## Q5M888 (UPF0415 protein C7orf25 homolog), Rattus norvegicus

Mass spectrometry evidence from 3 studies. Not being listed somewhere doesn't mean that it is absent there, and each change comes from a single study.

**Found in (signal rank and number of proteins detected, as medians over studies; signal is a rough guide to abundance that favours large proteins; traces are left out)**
INS-1E cells	no. 2700 of 10000 (1 study)
INS-1 832/13 cells	no. 2000 of 3200 (1 study)
frontal cortex	no. 3900 of 6700 (1 study)

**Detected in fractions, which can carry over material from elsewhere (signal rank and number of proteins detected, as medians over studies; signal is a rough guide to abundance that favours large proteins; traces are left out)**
INS-1E cells, cytoplasm	no. 1500 of 6800 (1 study)

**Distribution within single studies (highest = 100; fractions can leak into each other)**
fractions of INS-1E cells: cytoplasm 100, whole 40, membranes 9, nucleus 6

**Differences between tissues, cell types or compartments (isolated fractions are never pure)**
cytoplasm vs total lysate, in Rattus norvegicus INS-1E cells: 1.8× higher (n=3)
membrane fraction vs total lysate, in Rattus norvegicus INS-1E cells: 4.9× lower (n=3)
nucleus vs total lysate, in Rattus norvegicus INS-1E cells: 7.3× lower (n=3)